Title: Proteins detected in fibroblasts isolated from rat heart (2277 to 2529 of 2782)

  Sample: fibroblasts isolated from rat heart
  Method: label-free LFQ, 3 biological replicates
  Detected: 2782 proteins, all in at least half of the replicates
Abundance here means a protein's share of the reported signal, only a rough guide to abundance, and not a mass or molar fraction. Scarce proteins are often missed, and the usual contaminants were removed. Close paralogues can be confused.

  Smpdl3b	19 ppm
  Eif2b2	19 ppm
  Fam162a	19 ppm, seen in 2 of 3
  Ephb4	19 ppm
  Acox3	19 ppm
  Git2	19 ppm
  Nat1	19 ppm
  Nlrx1	19 ppm
  Grk2/Grk3	19 ppm, seen in 2 of 3
  Dcun1d1	18 ppm
  Nfkb2	18 ppm, seen in 2 of 3
  Babam2	18 ppm
  Ube2r2	18 ppm
  Plgrkt	18 ppm
  Cox20	18 ppm
  Abhd12	18 ppm
  Cdkn2b	18 ppm
  Osbpl9	18 ppm, seen in 2 of 3
  Tsr1	18 ppm, seen in 2 of 3
  Mcrip1	18 ppm
  Hnrnpr	18 ppm
  Pcca	18 ppm, seen in 2 of 3
  Trappc11	18 ppm
  Ptpn12	18 ppm
  Ntmt1	18 ppm, seen in 2 of 3
  Wasl	18 ppm
  Tbc1d8b	18 ppm
  Hspa14	18 ppm, seen in 2 of 3
  Ddx39a	18 ppm
  Ccdc50	18 ppm
  Atp5if1	18 ppm
  Myh11	18 ppm, seen in 2 of 3
  Col18a1	18 ppm, seen in 2 of 3
  Ric8a	18 ppm, seen in 2 of 3
  Spart	18 ppm
  Ppp6c	18 ppm, seen in 2 of 3
  Ppa2	18 ppm, seen in 2 of 3
  Emilin1	18 ppm
  Herc4	18 ppm
  Elmo2	18 ppm
  Rasal2	18 ppm, seen in 2 of 3
  Ech1	18 ppm
  Alg5	18 ppm
  Lsm7	18 ppm
  Poglut2	17 ppm
  Mospd2	17 ppm, seen in 2 of 3
  Akap1	17 ppm
  Mfsd10	17 ppm
  Thada	17 ppm, seen in 2 of 3
  Nudt19	17 ppm, seen in 2 of 3
  Dhfr	17 ppm
  Agk	17 ppm
  Kcmf1	17 ppm
  Ap3m1	17 ppm, seen in 2 of 3
  Dhx36	17 ppm, seen in 2 of 3
  Fads1	17 ppm
  Rpl37a	17 ppm
  Pus7	17 ppm
  Sptlc2	17 ppm
  Nxn	17 ppm
  Mmut	17 ppm
  Cd44	17 ppm
  Sgpl1	17 ppm
  Fkbp8	17 ppm
  Gorasp1	17 ppm
  Zswim8	17 ppm, seen in 2 of 3
  Lamb2	17 ppm
  Ints3	17 ppm
  P4ha3	17 ppm
  Zpr1	17 ppm, seen in 2 of 3
  Nucks1	17 ppm
  Rin3	17 ppm
  Stx8	17 ppm
  Mbnl2	16 ppm
  Tapbp	16 ppm
  Nup155	16 ppm
  Lzic	16 ppm, seen in 2 of 3
  Degs1	16 ppm, seen in 2 of 3
  Ndufa7	16 ppm
  Nipsnap3b	16 ppm
  Galm	16 ppm
  Ppp2r5e	16 ppm, seen in 2 of 3
  Myo10	16 ppm
  Osbpl11	16 ppm
  Samd9l	16 ppm
  Rhot1	16 ppm, seen in 2 of 3
  Dnajb1	16 ppm
  Tubgcp2	16 ppm
  Arfgef2	16 ppm, seen in 2 of 3
  Ppfia1	16 ppm
  Aldoc	16 ppm
  Anapc5	16 ppm
  Abcb1	16 ppm, seen in 2 of 3
  Setd7	16 ppm
  Sart3	16 ppm
  Vps39	16 ppm
  Ptcd3	16 ppm
  Fbxo30	16 ppm
  Gtf2i	16 ppm
  Clec2d11	16 ppm
  Tmf1	16 ppm, seen in 2 of 3
  Snx9	16 ppm
  Fut11	16 ppm
  Pla2g4a	16 ppm
  Vps26c	16 ppm
  Plpp1	16 ppm
  Dlgap4	16 ppm
  Plcb4	16 ppm
  Des	15 ppm
  Ddx46	15 ppm
  Smc4	15 ppm
  Cmas	15 ppm
  Spr	15 ppm
  Gabarapl2	15 ppm
  Prkcd	15 ppm
  Mpc1	15 ppm, seen in 2 of 3
  Tmem165	15 ppm
  Chmp7	15 ppm, seen in 2 of 3
  Isyna1	15 ppm
  Pds5a	15 ppm
  Ube2z	15 ppm
  Rabac1	15 ppm
  Smad2/Smad3/Smad9	15 ppm
  Cdk6	15 ppm
  Itga3	15 ppm
  Cd38	15 ppm
  Ppp1r12c	15 ppm
  Cxadr	15 ppm
  Aamp	15 ppm
  Mrpl15	15 ppm
  Rprd1b	15 ppm
  Ccdc93	15 ppm
  Ilf2	15 ppm
  Itga6	15 ppm
  Ctsc	15 ppm
  Alcam	15 ppm
  Ppp2r5a	15 ppm
  Rab12	15 ppm
  Rbm24	15 ppm, seen in 2 of 3
  Emc3	15 ppm
  Usp10	15 ppm
  Pycr2	15 ppm, seen in 2 of 3
  Tep1	15 ppm, seen in 2 of 3
  Vps36	15 ppm
  Ppox	15 ppm
  Bckdha	15 ppm, seen in 2 of 3
  Sdhaf2	15 ppm
  Zfp207	15 ppm
  Sirt5	15 ppm
  Map3k20	14 ppm
  Fam3c	14 ppm
  Ilvbl	14 ppm
  Sf3a3	14 ppm
  Dnaja3	14 ppm
  Synj2bp	14 ppm, seen in 2 of 3
  Slc2a1	14 ppm
  Samm50	14 ppm, seen in 2 of 3
  Trim5	14 ppm
  Msi2	14 ppm, seen in 2 of 3
  Pnpt1	14 ppm
  Adamts1	14 ppm
  Akap11	14 ppm
  Nob1	14 ppm, seen in 2 of 3
  Pdk1	14 ppm
  Cox7a2l	14 ppm
  Vps37b	14 ppm
  Pycard	14 ppm, seen in 2 of 3
  Clcc1	14 ppm
  Slc1a3	14 ppm, seen in 2 of 3
  Parp4	14 ppm
  Gla	14 ppm
  Vps50	14 ppm
  Anapc1	14 ppm
  Mgp	14 ppm
  Vwa5al1	14 ppm
  Dus3l	14 ppm
  Trim3	14 ppm, seen in 2 of 3
  B3glct	14 ppm
  Ripor1	14 ppm
  Sbf1	14 ppm
  Atp6ap1	14 ppm
  Coq8a	14 ppm
  Tst	14 ppm
  Nrk	14 ppm, seen in 2 of 3
  Ank2	14 ppm, seen in 2 of 3
  Dek	13 ppm
  Hnrnph2	13 ppm, seen in 2 of 3
  Sptlc1	13 ppm
  Fras1	13 ppm
  Casp3	13 ppm
  Ccn3	13 ppm
  Slc12a9	13 ppm
  Cog5	13 ppm
  Fbxo6	13 ppm
  Vps33b	13 ppm
  Derl1	13 ppm
  Cmklr1	13 ppm, seen in 2 of 3
  Stx7	13 ppm
  Pter	13 ppm
  Uck2	13 ppm, seen in 2 of 3
  Eif2b1	13 ppm, seen in 2 of 3
  Wdfy1	13 ppm
  Pkd2	13 ppm, seen in 2 of 3
  Ppp6r2	13 ppm
  Pdxk	13 ppm, seen in 2 of 3
  Arsb	13 ppm
  Tpr	13 ppm, seen in 2 of 3
  Enpep	13 ppm, seen in 2 of 3
  Wipi1	13 ppm
  Myo9b	13 ppm, seen in 2 of 3
  Axl	13 ppm, seen in 2 of 3
  Ap1s1	13 ppm
  Lox	13 ppm, seen in 2 of 3
  Ago2	13 ppm, seen in 2 of 3
  Dennd10	13 ppm, seen in 2 of 3
  Focad	13 ppm, seen in 2 of 3
  Emc4	13 ppm, seen in 2 of 3
  Lmod2	13 ppm, seen in 2 of 3
  Bdh2	13 ppm, seen in 2 of 3
  Mme	13 ppm, seen in 2 of 3
  Fadd	13 ppm
  Fzd7	13 ppm
  Sf3b3	13 ppm
  Ddi2	13 ppm
  Dhodh	13 ppm
  Top1	13 ppm
  Erc1	12 ppm, seen in 2 of 3
  Ppp1r13l	12 ppm
  Tacc1	12 ppm
  Ttyh3	12 ppm
  Ube2o	12 ppm
  Ncbp1	12 ppm
  Tcerg1	12 ppm
  Dcaf8	12 ppm
  Eml1	12 ppm
  Palm2	12 ppm, seen in 2 of 3
  Vcpip1	12 ppm, seen in 2 of 3
  Pym1	12 ppm, seen in 2 of 3
  Ogfr	12 ppm, seen in 2 of 3
  Plpbp	12 ppm, seen in 2 of 3
  Heatr5b	12 ppm
  Optn	12 ppm, seen in 2 of 3
  C3	12 ppm
  Gusb	12 ppm, seen in 2 of 3
  Npm3	12 ppm, seen in 2 of 3
  Fkbp15	12 ppm, seen in 2 of 3
  Tmem65	12 ppm
  Pkia	12 ppm, seen in 2 of 3
  Rela	12 ppm, seen in 2 of 3
  Mid1	12 ppm, seen in 2 of 3
  Mrps26	12 ppm
  Timm8b	12 ppm
  Eci3	12 ppm